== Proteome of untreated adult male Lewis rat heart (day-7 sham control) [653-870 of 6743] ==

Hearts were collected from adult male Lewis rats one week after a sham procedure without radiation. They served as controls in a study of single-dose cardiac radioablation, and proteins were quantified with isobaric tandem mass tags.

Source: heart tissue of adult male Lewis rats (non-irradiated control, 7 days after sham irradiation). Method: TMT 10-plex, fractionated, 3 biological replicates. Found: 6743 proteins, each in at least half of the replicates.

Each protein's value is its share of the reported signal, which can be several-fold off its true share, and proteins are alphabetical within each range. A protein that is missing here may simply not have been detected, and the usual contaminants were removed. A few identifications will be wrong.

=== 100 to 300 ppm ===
gene,description
Abcb7,"Iron-sulfur clusters transporter ABCB7, mitochondrial"
Acad8,"Acyl-CoA dehydrogenase family, member 8"
Acot9,Acyl-CoA thioesterase 9
Acox1,Peroxisomal acyl-coenzyme A oxidase 1
Actr1a,Alpha-centractin
Adh5,Alcohol dehydrogenase class-3
Afdn,Afadin
Afm,Afamin
Agrn,Agrin
Ahcy,Adenosylhomocysteinase
Ahsg,Alpha-2-HS-glycoprotein
Akap1,"A kinase (PRKA) anchor protein 1, isoform CRA_b"
Ank1,Ankyrin 1
Anxa1,Annexin A1
Anxa4,Annexin
Ap2m1,AP-2 complex subunit mu
Apoo,MICOS complex subunit
Aprt,Adenine phosphoribosyltransferase
Atp2b1,Plasma membrane calcium-transporting ATPase 1
Atp5mk,"ATP synthase F(0) complex subunit k, mitochondrial"
Atp5mpl,"ATP synthase subunit ATP5MPL, mitochondrial"
Atp6v1a,ATPase H+-transporting V1 subunit A
Bckdhb,"2-oxoisovalerate dehydrogenase subunit beta, mitochondrial"
C1qbp,"Complement component 1 Q subcomponent-binding protein, mitochondrial"
C5,Complement C5
Cald1,Non-muscle caldesmon
Calu,Calumenin
Camk2d,Calcium/calmodulin-dependent protein kinase type II subunit delta
Capn2,Calpain-2 catalytic subunit
Caprin1,Caprin-1
Cbr1,Carbonyl reductase [NADPH] 1
Ccdc51,Coiled-coil domain-containing protein 51
Cdc37,Hsp90 co-chaperone Cdc37
Cfb,Complement factor B
Cisd3,CDGSH iron sulfur domain 3
Ckap4,Cytoskeleton-associated protein 4
Ckap5,Cytoskeleton-associated protein 5
Clasp1,Cytoplasmic linker-associated protein 1
Clpb,Caseinolytic peptidase B protein homolog
Cltb,Clathrin light chain B
Clu,Clusterin
Cops4,COP9 signalosome complex subunit 4
Cox7c,"Cytochrome c oxidase subunit 7C, mitochondrial"
Cpa3,Mast cell carboxypeptidase A
Ctnnd1,"Catenin (Cadherin associated protein), delta 1 (Predicted), isoform CRA_a"
Ctsd,Cathepsin D
Cttn,"Cortactin, isoform CRA_c"
Cul1,Cul1 protein
Cul5,Cullin-5
Cyb5b,Cytochrome b5 type B
Dctn2,Dynactin subunit 2
Ddah1,"N(G),N(G)-dimethylarginine dimethylaminohydrolase 1"
Ddx39b,Spliceosome RNA helicase Ddx39b
Dglucy,D-glutamate cyclase
Dhrs7c,Dehydrogenase/reductase SDR family member 7C
Dhx15,"DEAH (Asp-Glu-Ala-His) box polypeptide 15 (Predicted), isoform CRA_b"
Dhx9,DEAH (Asp-Glu-Ala-His) box polypeptide 9 (Predicted)
Dip2c,Disco-interacting protein 2 homolog C
Dnaja2,"DnaJ (Hsp40) homolog, subfamily A, member 2"
Dnajb6,DnaJ homolog subfamily B member 6
Dnajc11,"DnaJ (Hsp40) homolog, subfamily C, member 11"
Dnajc13,DnaJ heat shock protein family (Hsp40) member C13
Dnm2,Dynamin-2
Dync1li1,Cytoplasmic dynein 1 light intermediate chain 1
E0A3N4,Serpina3n-like protein
Ecpas,Similar to KIAA0368
Eef1b2,Elongation factor 1-beta
Ehbp1l1,EH domain-binding protein 1-like 1
Eif2s1,Eukaryotic translation initiation factor 2 subunit 1
Eif2s2,Eukaryotic translation initiation factor 2 subunit beta
Eif3b,Eukaryotic translation initiation factor 3 subunit B
Eif4b,Eukaryotic translation initiation factor 4B
Epb41,Erythrocyte membrane protein band 4.1
Erlin2,Erlin-2
Ezr,Ezrin
F1M4I1,Uncharacterized protein
Fam210a,Protein FAM210A
Fech,Ferrochelatase
Fhod3,Formin homology 2 domain-containing 3
Filip1,Filamin-A-interacting protein 1
Fkbp3,Peptidylprolyl isomerase
Fkbp4,Peptidyl-prolyl cis-trans isomerase FKBP4
Flii,"FLII, actin-remodeling protein"
Fubp1,Far upstream element-binding protein 1
Fxr1,RNA-binding protein FXR1
Gars1,Glycine--tRNA ligase
Gcdh,Glutaryl-CoA dehydrogenase
Gda,Guanine deaminase
Gja1,Gap junction alpha-1 protein
Gk,Glycerol kinase
Glg1,Golgi apparatus protein 1
Gnas,GNAS complex locus
Gnb3,Guanine nucleotide-binding protein G(I)/G(S)/G(T) subunit beta-3
Gpd1,"Glycerol-3-phosphate dehydrogenase [NAD(+)], cytoplasmic"
Gpd1l,Glycerol-3-phosphate dehydrogenase
Gpd2,"Glycerol-3-phosphate dehydrogenase, mitochondrial"
Gstp1,Glutathione S-transferase P
H1-5,Histone H1.5
Hmgcl,"Hydroxymethylglutaryl-CoA lyase, mitochondrial"
Hnrnpl,Heterogeneous nuclear ribonucleoprotein L
Hp1bp3,Heterochromatin protein 1-binding protein 3
Hprt1,Hypoxanthine-guanine phosphoribosyltransferase
Hspb6,Heat shock protein beta-6
Hspb7,"Heat shock 27kD protein family, member 7 (Cardiovascular)"
Huwe1,E3 ubiquitin-protein ligase HUWE1
Idh1,Isocitrate dehydrogenase [NADP] cytoplasmic
Ipo5,Importin 5
Itga1,Integrin alpha-1
Itga6,Integrin subunit alpha 6
Kank2,KN motif and ankyrin repeat domain-containing protein 2
Kmt2d,5'-AMP-activated protein kinase subunit gamma-1
Kyat3,Kynurenine--oxoglutarate transaminase 3
Lap3,Cytosol aminopeptidase
Lims1,LIM and senescent cell antigen-like-containing domain protein
Lmnb2,Lamin B2
LOC108348118,Leucyl-cystinyl aminopeptidase
LOC108349606,60S ribosomal protein L7a-like
M0R7Z0,Uncharacterized protein
Macroh2a1,Core histone macro-H2A.1
Mars,Methionyl-tRNA synthetase
Mpc1,Mitochondrial pyruvate carrier 1
Mrpl12,Mitochondrial ribosomal protein L12
Mrps36,Mitochondrial ribosomal protein S36
Mtor,Serine/threonine-protein kinase mTOR
Myh10,"Myosin, heavy polypeptide 10, non-muscle, isoform CRA_b"
Myh2,Myosin-4
Myl6,Myl6 protein
Myo18b,Myosin XVIIIb
Myo1b,Unconventional myosin-Ib
Nampt,Nicotinamide phosphoribosyltransferase
Ndufaf1,"NADH dehydrogenase (Ubiquinone) 1 alpha subcomplex, assembly factor 1 (Predicted), isoform CRA_a"
Ndufaf2,NADH:ubiquinone oxidoreductase complex assembly factor 2
Ndufaf4,NADH dehydrogenase [ubiquinone] 1 alpha subcomplex assembly factor 4
Ndufv3,"NADH dehydrogenase (Ubiquinone) flavoprotein 3-like, isoform CRA_a"
Nedd4,E3 ubiquitin-protein ligase
Nfs1,"Cysteine desulfurase, mitochondrial"
Nit2,Omega-amidase NIT2
Nlrx1,NLR family member X1
Nono,Non-POU domain-containing octamer-binding protein
Nploc4,Nuclear protein localization protein 4 homolog
Npm1,Nucleophosmin
Nsfl1c,NSFL1 cofactor p47
Nt5c3a,5'-nucleotidase
Pa2g4,Proliferation-associated protein 2G4
Pafah1b1,Platelet-activating factor acetylhydrolase IB subunit alpha
Palmd,Palmdelphin
Pcnt,Pericentrin
Pdia4,Protein disulfide-isomerase A4
Pdia6,Protein disulfide-isomerase A6
Pgam1,Phosphoglycerate mutase 1
Pgd,"6-phosphogluconate dehydrogenase, decarboxylating"
Phldb1,Pleckstrin homology-like domain family B member 1
Phyh,"Phytanoyl-CoA dioxygenase, peroxisomal"
Plaa,Phospholipase A-2-activating protein
Plxnb2,Plexin B2
Pmpcb,Mitochondrial-processing peptidase subunit beta
Ppp1r3a,"Protein phosphatase 1, regulatory subunit 3A"
Ppp2r5a,Serine/threonine-protein phosphatase 2A 56 kDa regulatory subunit
Prelp,Prolargin
Prkaa2,Non-specific serine/threonine protein kinase
Psma1,Proteasome subunit alpha type-1
psma3l,Proteasome subunit alpha type
Psmc2,26S proteasome regulatory subunit 7
Psmc4,26S proteasome regulatory subunit 6B
Psmc5,26S proteasome regulatory subunit 8
Psmd11,26S proteasome non-ATPase regulatory subunit 11
Rab12,Ras-related protein Rab-12
Rab14,Ras-related protein Rab-14
Rab2a,Ras-related protein Rab-2A
Rab7a,Ras-related protein Rab-7a
Rap1a,Ras-related protein Rap-1A
Rdx,Radixin
Rhot1,Ras homolog family member T1
Rlc-a,Myosin regulatory light chain RLC-A
Rpl10,Large ribosomal subunit protein uL16
Rpl13,Large ribosomal subunit protein eL13
Rpl17,Large ribosomal subunit protein uL22
Rpl18a,Large ribosomal subunit protein eL20
Rpl24,60S ribosomal protein L24
Rpl27,Large ribosomal subunit protein eL27
Rpl34,60S ribosomal protein L34
Rpl8,Large ribosomal subunit protein uL2
Rpn2,Dolichyl-diphosphooligosaccharide--protein glycosyltransferase subunit 2
Rps13,Small ribosomal subunit protein uS15
Rpsa,Small ribosomal subunit protein uS2
Rras2,RAS-related 2
Rtraf,"RNA transcription, translation and transport factor"
Sacm1l,Phosphatidylinositol-3-phosphatase SAC1
Sccpdh,Saccharopine dehydrogenase-like oxidoreductase
Serpina3k,Serine protease inhibitor A3K
Sf3b1,"Splicing factor 3b, subunit 1"
Sh3glb1,Endophilin-B1
Slc4a1,Anion exchange protein
Slk,"RCG57812, isoform CRA_b"
Smc3,Structural maintenance of chromosomes protein
Spg7,Mitochondrial inner membrane m-AAA protease component paraplegin
Syncrip,Heterogeneous nuclear ribonucleoprotein Q
Synpo,Synaptopodin
Taldo1,Transaldolase
Tars2,"Threonine--tRNA ligase, mitochondrial"
Tfam,"Transcription factor A, mitochondrial"
Tfrc,Transferrin receptor protein 1
Timm13,Mitochondrial import inner membrane translocase subunit Tim13
Timm21,Mitochondrial import inner membrane translocase subunit Tim21
Timm50,"RCG54610, isoform CRA_a"
Tjp2,Tight junction protein 2
Tkt,Transketolase
Tnxb,Tnxb protein
Tst,Thiosulfate sulfurtransferase
Twf2,"Protein tyrosine kinase 9-like (A6-related protein) (Predicted), isoform CRA_b"
Txlnb,Taxilin beta
Uaca,Uveal autoantigen with coiled-coil domains and ankyrin repeats
Uggt1,UDP-glucose:glycoprotein glucosyltransferase 1
Uqcrh,"Cytochrome b-c1 complex subunit 6, mitochondrial"
Uso1,General vesicular transport factor p115
Vps13a,Vacuolar protein sorting 13 homolog A
Vps35,Vacuolar protein sorting-associated protein 35
Yars,Tyrosine--tRNA ligase